# Bos taurus GALNT1 – Polypeptide N-acetylgalactosaminyltransferase 1 [Q07537]

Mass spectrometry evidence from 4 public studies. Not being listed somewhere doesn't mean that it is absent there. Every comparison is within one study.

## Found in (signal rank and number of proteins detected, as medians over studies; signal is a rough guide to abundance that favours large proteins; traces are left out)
  myoblasts — rank 1600 of 4800 (1 study)
  vitreous humor — rank 810 of 1200 (1 study)
  blastocyst — rank 1300 of 2300 (1 study)
  submandibular gland — rank 2100 of 3100 (1 study)

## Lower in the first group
  conventional differentiation medium vs undifferentiated myoblasts in myoblast medium, in primary bovine myoblast lines derived from skeletal muscle and expanded in culture: 1.9x (n=2)